Alpha-parvin proximity partners (BioID) in mouse pancreatic fibroblasts

A mouse pancreatic fibroblast line (im-PSC-C2) expressed alpha-parvin fused to the promiscuous biotin ligase BirA*. After the cells were spread on culture plastic and given biotin, nearby biotinylated proteins were captured on streptavidin and compared with captures from cells expressing BirA* alone. Alpha-parvin forms the IPP complex with integrin-linked kinase (ILK) and PINCH, linking integrins to actin.

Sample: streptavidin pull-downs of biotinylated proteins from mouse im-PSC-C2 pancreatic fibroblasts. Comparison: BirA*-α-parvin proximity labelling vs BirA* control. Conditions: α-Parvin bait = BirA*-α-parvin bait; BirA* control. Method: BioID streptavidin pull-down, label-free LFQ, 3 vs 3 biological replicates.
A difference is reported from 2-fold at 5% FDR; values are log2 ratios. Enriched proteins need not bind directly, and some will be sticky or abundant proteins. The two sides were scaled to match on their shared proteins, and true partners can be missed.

Of 340 proteins compared, 30 were enriched.

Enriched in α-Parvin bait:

| gene | accession | name | log2 fold change |
| --- | --- | --- | --- |
| Tns3 | Q5SSZ5 | Tensin-3 | +8.2 |
| Peak1 | Q69Z38 | Inactive tyrosine-protein kinase PEAK1 | +7.9 |
| Kank2 | Q8BX02 | KN motif and ankyrin repeat domain-containing protein 2 | +4.0 |
| Sipa1 | P46062 | Signal-induced proliferation-associated protein 1 | +3.1 |
| Pak2 | Q8CIN4 | Serine/threonine-protein kinase PAK 2 | +2.4 |
| Raph1 | F2Z3U3 | Ras association (RalGDS/AF-6) and pleckstrin homology domains 1 | +2.2 |
| Lama5 | Q61001 | Laminin subunit alpha-5 | +1.8 |
| Erc1 | Q99MI1 | ELKS/Rab6-interacting/CAST family member 1 | +1.6 |
| Tln1 | P26039 | Talin-1 | +1.5 |
| Lpp | Q8BFW7 | Lipoma-preferred partner homolog | +1.5 |
| Utrn | E9Q6R7 | Utrophin | +1.4 |
| Limd1 | Q9QXD8 | LIM domain-containing protein 1 | +1.0 |

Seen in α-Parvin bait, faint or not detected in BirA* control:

| gene | accession | protein | replicates detected |
| --- | --- | --- | --- |
| Parva | Q9EPC1 | Alpha-parvin | 3/3 |
| Ilk | O55222 | Scaffold protein ILK | 3/3 |
| Ptk2 | P34152 | Focal adhesion kinase 1 | 3/3 |
| Phldb1 | Q6PDH0 | Pleckstrin homology-like domain family B member 1 | 3/3 |
| Tns1 | E9Q0S6 | Tensin-1 | 3/3 |
| Fermt2 | Q8CIB5 | Fermitin family homolog 2 | 3/3 |
| Pxn | Q8VI36 | Paxillin | 3/3 |
| Arhgap22 | Q8BL80 | Rho GTPase-activating protein 22 | 3/3 |
| Rsu1 | Q01730 | Ras suppressor protein 1 | 3/3 |
| Lims1 | Q99JW4 | LIM and senescent cell antigen-like-containing domain protein 1 | 3/3 |
| Zdhhc8 | Q5Y5T5 | Palmitoyltransferase ZDHHC8 | 3/3 |
| Ppfibp1 | Q8C8U0 | Liprin-beta-1 | 3/3 |
| Usp6nl | Q80XC3 | USP6 N-terminal-like protein | 3/3 |
| Arhgap31 | A6X8Z5 | Rho GTPase-activating protein 31 | 3/3 |
| Anks1a | P59672 | Ankyrin repeat and SAM domain-containing protein 1A | 3/3 |
| Ppfia1 | B2RXQ2 | Ppfia1 protein | 3/3 |
| Rpl6 | P47911 | Large ribosomal subunit protein eL6 | 3/3 |
| Agrn | A2ASQ1 | Agrin | 3/3 |

ILK, PINCH-1 (Lims1) and RSU1 were detected only with the bait, as were kindlin-2, FAK, paxillin and tensin-1, which together make up a classic focal adhesion core. Among proteins also detected in the control, tensin-3 and PEAK1 show the largest fold enrichments.